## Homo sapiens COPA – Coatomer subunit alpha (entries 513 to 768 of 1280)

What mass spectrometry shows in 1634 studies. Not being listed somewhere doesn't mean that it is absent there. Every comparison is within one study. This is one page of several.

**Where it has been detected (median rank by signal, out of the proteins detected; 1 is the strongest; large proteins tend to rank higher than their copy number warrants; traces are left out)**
• breast tumor	#360 of 3200 (9 studies, middle half 180 to 500)
• placental villi (Homo sapiens with Zika virus)	#360 of 3200 (1 study)
• placental villi	#360 of 3200 (1 study)
• P12-ICHIKAWA cells	#360 of 3300 (1 study)
• articular chondrocytes	#400 of 4000 (2 studies, 330 to 470)
• olfactory neuroepithelial cells	#340 of 2900 (1 study)
• MAST109 cells	#600 of 8700 (1 study)
• mammary epithelial and breast cancer cell lines	#420 of 4300 (1 study)
• KMS-34 cells	#440 of 4700 (1 study)
• SEM cells	#580 of 8100 (1 study)
• iPSC-derived macrophages	#430 of 4500 (4 studies, 270 to 560)
• KARPAS-45 cells	#370 of 3400 (1 study)
• skin mast cells	#350 of 2900 (1 study)
• prostate cancer cells	#440 of 4500 (4 studies, 300 to 1100)
• RH36 cells	#420 of 4300 (1 study)
• gastric tumor stroma	#260 of 1500 (1 study)
• endometrial stromal cells	#230 of 1300 (1 study)
• monocyte-derived mature dendritic cells	#410 of 3900 (1 study)
• RPTEC/TERT1 cells	#380 of 3300 (2 studies, 300 to 450)
• cerebral organoids	#500 of 5700 (8 studies, middle half 410 to 660)
• brown adipocytes	#360 of 3100 (1 study)
• keratinocytes	#420 of 4100 (6 studies, 92 to 950)
• midbrain organoids	#440 of 4400 (2 studies, 230 to 640)
• iPSC-derived neural stem cells (Homo sapiens with Zika virus)	#260 of 1500 (1 study)
• Jurkat cells	#520 of 6200 (17 studies, middle half 340 to 750)
• pluripotent stem cells	#500 of 5600 (1 study)
• mitral valve	#360 of 3000 (1 study)
• bone marrow mesenchymal progenitor cells	#390 of 3500 (1 study)
• umbilical vein endothelial cells	#430 of 4100 (6 studies, 250 to 500)
• Caki-1 cells	#320 of 2200 (3 studies, 240 to 340)
• HepaRG cells	#320 of 2200 (3 studies, 230 to 830)
• SF188 cells	#360 of 2800 (1 study)
• KGN cells	#440 of 4100 (3 studies, 170 to 660)
• CD3+ T cells	#380 of 3100 (1 study)
• distal colon	#270 of 1600 (1 study)
• oral squamous cell carcinoma	#470 of 4600 (1 study)
• monocyte-derived dendritic cells	#320 of 2100 (1 study)
• Ramos cells	#460 of 4500 (5 studies, 220 to 640)
• sonicate fluid	#360 of 2700 (1 study)
• LUHMES cells	#480 of 4700 (2 studies, 290 to 660)
• SK-BR-3 cells	#520 of 5600 (3 studies, 70 to 1400)
• neutrophils	#390 of 3100 (4 studies, 320 to 940)
• intervertebral disc (Homo sapiens with Mycobacterium tuberculosis)	#260 of 1400 (1 study)
• H1792 cells	#380 of 2900 (1 study)
• C1R cells	#340 of 2200 (1 study)
• HPAC cells	#350 of 2400 (3 studies, 280 to 400)
• lymph node	#320 of 2000 (1 study)
• NCI-H2030 cells	#530 of 5600 (2 studies, 480 to 590)
• KCNR cells	#660 of 8700 (1 study)
• HEK293 cells	#520 of 5400 (53 studies, middle half 310 to 690)
• monocyte-derived mature dendritic cells (Homo sapiens with Human alphaherpesvirus 1)	#450 of 3900 (1 study)
• iPSC-derived neural stem cells (Homo sapiens with Dengue virus)	#280 of 1500 (1 study)
• A431/CCKBR cells	#430 of 3500 (1 study)
• Huh7 cells	#580 of 6500 (14 studies, middle half 230 to 690)
• brainstem organoids	#400 of 3000 (1 study)
• esophagus	#380 of 2800 (6 studies, 110 to 1300)
• liver microtissues	#260 of 1300 (1 study)
• regulatory T cells	#400 of 3100 (1 study)
• SK-N-SH cells (Homo sapiens with Japanese encephalitis virus)	#410 of 3200 (1 study)
• SK-N-SH cells (Homo sapiens with West Nile virus)	#420 of 3200 (1 study)
• coronary artery endothelial cells	#460 of 3900 (4 studies, 78 to 1100)
• conventional CD4+ T cells	#400 of 3000 (1 study)
• stem cell-derived islets	#510 of 4700 (1 study)
• MelJuSo cells	#530 of 5000 (2 studies, 240 to 810)
• pelvis bone marrow	#550 of 5500 (1 study)
• IMR-90 cells	#640 of 7500 (1 study)
• pancreatic cancer cells	#590 of 6300 (3 studies, 420 to 660)
• pelvis	#550 of 5400 (1 study)
• SCC61 cells	#430 of 3300 (1 study)
• colorectal adenoma	#540 of 5200 (2 studies, 510 to 580)
• proximal colon	#300 of 1600 (1 study)
• small airway	#390 of 2600 (1 study)
• OVCAR-3 cells	#650 of 7300 (3 studies, 520 to 810)
• chronic lymphocytic leukemia cells	#470 of 3800 (3 studies, 270 to 620)
• Huh-7 Lunet cells	#400 of 2700 (1 study)
• hippocampal graft (Homo sapiens with Mus musculus)	#670 of 7600 (1 study)
• CHME3 cells	#470 of 3800 (1 study)
• hepatocytes	#460 of 3500 (7 studies, 220 to 960)
• intestinal organoids	#270 of 1200 (2 studies, 140 to 390)
• HaCaT cells	#390 of 2500 (9 studies, middle half 320 to 420)
• SNU-475 cells	#250 of 1000 (1 study)
• cortical plate	#390 of 2600 (1 study)
• platelets	#430 of 3100 (7 studies, 220 to 1200)
• iPSC-derived cardiomyocyte differentiation culture	#510 of 4400 (1 study)
• DLD-1 cells	#480 of 3800 (9 studies, middle half 340 to 510)
• iPSC-derived neural stem cells	#300 of 1500 (1 study)
• iPSC-derived neurons	#640 of 6800 (6 studies, 270 to 1000)
• Caki-2 cells	#360 of 2100 (2 studies, 240 to 470)
• DU145 cells	#610 of 6200 (2 studies, 440 to 780)
• SK-N-SH cells	#450 of 3300 (1 study)
• ChiPS4 cells	#480 of 3900 (1 study)
• SUIT-2 cells	#370 of 2300 (2 studies, 360 to 390)
• thyroid	#350 of 1900 (3 studies, 160 to 1100)
• A549-ACE2 cells (Homo sapiens with Severe acute respiratory syndrome-related coronavirus)	#600 of 5700 (1 study)
• HEK293A cells	#530 of 4400 (1 study)
• skull bone marrow	#530 of 4300 (1 study)
• cytotrophoblast progenitor cells	#430 of 2900 (1 study)
• NP/inner annulus fibrosus	#250 of 990 (1 study)
• iPSC-derived cardiomyocytes	#550 of 4600 (8 studies, middle half 440 to 650)
• NCI-H23 cells	#600 of 5400 (2 studies, 480 to 710)
• mature monocyte-derived dendritic cells (Homo sapiens with human herpesvirus 1)	#500 of 3800 (1 study)
• dermis	#410 of 2500 (2 studies, 350 to 460)
• pheochromocytoma cells	#490 of 3600 (1 study)
• 786-O cells	#330 of 1600 (3 studies, 220 to 350)
• monocyte-derived macrophages	#510 of 3900 (10 studies, middle half 260 to 830)
• sperm	#520 of 4000 (7 studies, 120 to 1400)
• adrenal gland	#650 of 6300 (3 studies, 300 to 1400)
• glioblastoma stem cells	#450 of 2900 (2 studies, 180 to 720)
• thymus	#460 of 3100 (1 study)
• terminal ileum	#320 of 1500 (1 study)
• prefrontal cortex	#770 of 8500 (1 study)
• adipose-derived stem cells	#460 of 3100 (1 study)
• RCC4 cells	#670 of 6300 (1 study)
• HBLAK cells	#410 of 2400 (1 study)
• Merkel cell carcinoma xenograft tumor (Homo sapiens with Mus musculus)	#870 of 11000 (1 study)
• ileal surface epithelium	#270 of 1100 (1 study)
• OPM-2 cells	#760 of 8100 (1 study)
• ascending colon	#400 of 2300 (1 study)
• BT12 cells	#410 of 2400 (1 study)
• breast	#400 of 2300 (6 studies, 250 to 840)
• SU-DIPGXIII cells	#440 of 2600 (1 study)
• ventricular zone	#440 of 2600 (1 study)
• skin organoid epidermis	#720 of 7100 (1 study)
• MEG-01 cells	#730 of 7300 (2 studies, 600 to 870)
• olfactory mucosa	#500 of 3300 (1 study)
• head and neck squamous cell carcinoma tumor	#820 of 9200 (1 study)
• EGI-1 cells	#660 of 5800 (1 study)
• NLF cells	#520 of 3600 (1 study)
• NBL-S cells	#540 of 3900 (1 study)
• leukocytes	#260 of 880 (1 study)
• MDA-MB-415 cells	#560 of 4000 (1 study)
• colorectal cancer organoids	#600 of 4600 (4 studies, 100 to 960)
• SUIT-2.028 cells	#370 of 1700 (1 study)
• CD8+ T cell clones	#470 of 2800 (1 study)
• A431 cells	#690 of 6200 (4 studies, 580 to 840)
• vertebra	#660 of 5700 (1 study)
• bone marrow leukemic blasts	#410 of 2200 (1 study)
• breast lobules	#270 of 900 (1 study)
• primary hepatocytes	#620 of 4900 (3 studies, 600 to 930)
• LS174T cells	#610 of 4700 (2 studies, 490 to 740)
• skin	#500 of 3200 (12 studies, middle half 350 to 570)
• MCF10A cells	#530 of 3400 (11 studies, middle half 360 to 660)
• NT2 cells	#710 of 6100 (2 studies, 590 to 820)
• kidney	#510 of 3200 (7 studies, 210 to 1600)
• fibroblastic foci	#410 of 2000 (2 studies, 280 to 530)
• endometrial organoids	#300 of 1100 (1 study)
• BEAS-2B cells	#460 of 2500 (3 studies, 300 to 780)
• intermediate monocytes	#580 of 4100 (1 study)
• LX-2 cells	#780 of 7300 (2 studies, 620 to 950)
• HPDE cells	#460 of 2500 (1 study)
• blood neutrophils	#540 of 3500 (10 studies, middle half 320 to 680)
• gingival crevicular fluid (Homo sapiens with microbial community)	#460 of 2500 (1 study)
• HCC38 cells	#290 of 960 (1 study)
• SCC-25 cells	#530 of 3300 (1 study)
• microglia	#790 of 7200 (1 study)
• 2-cell embryo	#730 of 6100 (1 study)
• right atrium	#680 of 5200 (2 studies, 460 to 890)
• monocytes	#500 of 2900 (4 studies, 300 to 570)
• infrarenal aorta	#450 of 2300 (1 study)
• LPS141 cells	#770 of 6600 (1 study)
• jejunal enterocytes	#740 of 6200 (1 study)
• uterine fluid	#470 of 2400 (1 study)
• AML blasts	#720 of 5800 (2 studies, 240 to 1200)
• CD4+ CAR-T cells	#680 of 5100 (1 study)
• LP-1 cells	#860 of 8100 (1 study)
• HMy2.C1R cells	#840 of 7700 (1 study)
• testicular peritubular cells	#480 of 2600 (2 studies, 430 to 540)
• CA1 region of hippocampus	#700 of 5300 (1 study)
• jejunal mucosa	#780 of 6400 (1 study)
• HCA2 fibroblasts	#430 of 2000 (1 study)
• cartilage	#240 of 620 (1 study)
• neural progenitor cells	#610 of 4000 (6 studies, 440 to 1000)
• OV81.2 cells	#830 of 7200 (1 study)
• OVCAR-8 cells	#760 of 6000 (3 studies, 180 to 1100)
• AML cells	#750 of 5800 (4 studies, 74 to 1000)
• iPSC-derived midbrain progenitor cells	#800 of 6700 (1 study)
• upper respiratory tract swabs (Homo sapiens with Severe acute respiratory syndrome coronavirus 2)	#340 of 1200 (1 study)
• cardiac fibroblasts	#560 of 3200 (2 studies, 110 to 1000)
• HGEK-16 gingival keratinocytes (Homo sapiens with Aggregatibacter actinomycetemcomitans)	#570 of 3300 (1 study)
• maternal-fetal contact region	#340 of 1200 (1 study)
• entorhinal cortex	#690 of 4800 (1 study)
• thoracic aorta	#820 of 6800 (1 study)
• JSQ-3 cells	#570 of 3300 (1 study)
• neural stem cell spheroids	#520 of 2600 (1 study)
• glioblastoma	#590 of 3400 (8 studies, middle half 370 to 800)
• naive B cells	#580 of 3300 (2 studies, 420 to 740)
• glioblastoma tumor	#570 of 3100 (1 study)
• left atrium	#740 of 5300 (1 study)
• skull	#660 of 4200 (2 studies, 630 to 700)
• germinal vesicle oocytes	#790 of 6000 (1 study)
• AMO-1 cells	#640 of 3900 (2 studies, 500 to 780)
• mural thrombus	#430 of 1700 (1 study)
• air-liquid interface bronchial epithelial cultures (Homo sapiens with Rhinovirus C)	#450 of 1900 (1 study)
• perirhinal cortex	#720 of 4900 (1 study)
• ReN-derived astrocytes	#500 of 2300 (1 study)
• HMEC-1 cells	#600 of 3300 (1 study)
• SiHa cells	#400 of 1400 (1 study)
• jejunal enteroids	#870 of 6700 (1 study)
• visceral adipose tissue	#510 of 2400 (2 studies, 430 to 600)
• MUTZ-3 cells	#680 of 4200 (1 study)
• HMC3 cells	#950 of 8100 (2 studies, 500 to 1400)
• BE(2)-C cells	#790 of 5400 (2 studies, 700 to 870)
• leukemic stem/progenitor cells	#950 of 7800 (1 study)
• skin tumor	#870 of 6500 (1 study)
• epidermis	#490 of 2100 (4 studies, 340 to 850)
• SeAx cells	#640 of 3500 (1 study)
• HEL cells	#810 of 5500 (1 study)
• teratoma	#640 of 3400 (1 study)
• RT-112 cells	#560 of 2600 (2 studies, 71 to 1000)
• HGEK-16 gingival keratinocytes (Homo sapiens with Aggregatibacter aphrophilus with Aggregatibacter actinomycetemcomitans)	#640 of 3300 (1 study)
• lung	#640 of 3200 (10 studies, middle half 220 to 790)
• T cells	#690 of 3700 (7 studies, 280 to 930)
• MDA-MB-435 cells	#510 of 2000 (1 study)
• epidermal keratinocytes	#610 of 2900 (3 studies, 580 to 770)
• nasal secretions	#420 of 1400 (1 study)
• CuFi-5 cells	#690 of 3700 (1 study)
• BT40 cells	#780 of 4600 (1 study)
• SQ20B cells	#650 of 3200 (1 study)
• cortical neurons	#540 of 2200 (1 study)
• adrenal medulla	#570 of 2400 (1 study)
• glomerulus	#500 of 1800 (4 studies, 380 to 840)
• HCC1937 cells	#740 of 4100 (1 study)
• HGEK-16 gingival keratinocytes (Homo sapiens with Aggregatibacter aphrophilus)	#670 of 3300 (1 study)
• mobilized peripheral blood CD34+ cells	#1100 of 8300 (1 study)
• bronchoalveolar lavage fluid	#670 of 3200 (2 studies, 470 to 870)
• intrahepatic cholangiocarcinoma cell lines	#610 of 2700 (1 study)
• telencephalic organoids	#910 of 5900 (1 study)
• hepatocyte-like cells	#680 of 3300 (1 study)
• HGEK-16 gingival keratinocytes	#660 of 3100 (1 study)
• carotid atherosclerotic plaque	#660 of 3000 (2 studies, 470 to 860)
• OMM2.3 cells	#700 of 3300 (1 study)
• glomeruli	#480 of 1600 (3 studies, 410 to 700)
• hepatocyte spheroids	#690 of 3200 (3 studies, 610 to 780)
• cardiac organoids	#880 of 5200 (2 studies, 650 to 1100)
• iPSC-derived dopaminergic neurons	#1100 of 8800 (1 study)
• urinary bladder	#680 of 3100 (2 studies, 220 to 1100)
• HK-2 cells	#840 of 4600 (2 studies, 360 to 1300)
• epithelial cells	#670 of 2900 (1 study)
• esophageal epithelium	#620 of 2500 (1 study)
• 143B cells	#850 of 4500 (1 study)
• neuroblastoma cells	#650 of 2700 (2 studies, 250 to 1100)
• bone marrow	#780 of 3800 (2 studies, 670 to 900)
• CD8+ T cells	#620 of 2400 (4 studies, 310 to 860)
• B cells	#700 of 2900 (3 studies, 230 to 1500)
• H1688 cells	#610 of 2200 (1 study)
• urine	#640 of 2300 (2 studies, 580 to 700)
• iPSC-derived midbrain dopaminergic neurons	#1100 of 6800 (2 studies, 400 to 1800)
• SK-N-BE(2)-C cells	#910 of 4700 (1 study)
• C-33 A cells	#490 of 1400 (1 study)
• epidermis of skin equivalent	#810 of 3700 (1 study)
• SUP-T1 cells	#700 of 2700 (2 studies, 350 to 1000)
• sputum	#630 of 2200 (2 studies, 600 to 670)
• substantia nigra	#960 of 5000 (2 studies, 960 to 970)
• EBC-1 cells	#1100 of 7100 (1 study)
• retina	#880 of 4100 (2 studies, 360 to 1400)
• lung alveoli	#570 of 1700 (1 study)